**tRNA threonylcarbamoyladenosine biosynthesis protein TsaB (tsaB) in Escherichia coli**

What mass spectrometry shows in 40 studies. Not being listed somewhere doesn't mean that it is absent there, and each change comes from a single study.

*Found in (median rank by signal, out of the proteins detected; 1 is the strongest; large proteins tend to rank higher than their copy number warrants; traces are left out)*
* cultured cells (Escherichia coli with Escherichia virus T7)  no. 1000 of 2700 (1 study)
* cultured cells (Escherichia coli with Escherichia phage hildybeyeler)  no. 990 of 2400 (1 study)
* cultured cells  no. 990 of 2100 (33 studies, middle half 810 to 1300)
* biofilm  no. 1600 of 2400 (1 study)

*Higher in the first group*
* periplasmic hGH production (Hbp signal peptide) vs empty vector, in Escherichia coli W3110 Δrha cells carrying a rhamnose-inducible expression vector, grown in LB: quantified only in Hbp-hGH (n=3)
* periplasmic hGH production (PhoA signal peptide) vs empty vector, in Escherichia coli W3110 Δrha cells carrying a rhamnose-inducible expression vector, grown in LB: quantified only in PhoA-hGH (n=3)
* aerobic vs anaerobic growth, wild type, in uropathogenic Escherichia coli CFT073 cells grown in MOPS glucose minimal medium: 1.5-fold (n=3)
* 90 min outgrowth vs stationary phase (0 min), in Escherichia coli K-12 cells growing in LB: 2.2-fold (n=2)
* corramycin (0.125x MIC) vs DMSO, in Escherichia coli ATCC 25922 cells grown in LB to early stationary phase: 1.5-fold (n=4)

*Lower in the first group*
* early stationary phase vs exponential phase, in Escherichia coli K-12 DH5α cells grown in M9LB medium: 1.4-fold (n=3)
* K4M* strain vs K4e parental strain, in engineered formatotrophic Escherichia coli K4 strains: 5.1-fold (n=3)
* evolved K4Me1 vs K4e parental strain, in engineered formatotrophic Escherichia coli K4 strains: 2.5-fold (n=3)